Title: Sus scrofa A0A286ZMU4 – Ig-like domain-containing protein

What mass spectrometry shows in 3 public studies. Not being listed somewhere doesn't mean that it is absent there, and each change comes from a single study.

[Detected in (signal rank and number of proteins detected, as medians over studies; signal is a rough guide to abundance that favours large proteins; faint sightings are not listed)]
cerebrospinal fluid  rank 490 of 740 (1 study)
pituitary gland  rank 2600 of 6400 (1 study)

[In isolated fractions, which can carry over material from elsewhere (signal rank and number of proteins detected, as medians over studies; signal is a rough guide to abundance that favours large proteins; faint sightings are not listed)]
blood plasma, depleted of abundant proteins  rank 280 of 1100 (1 study)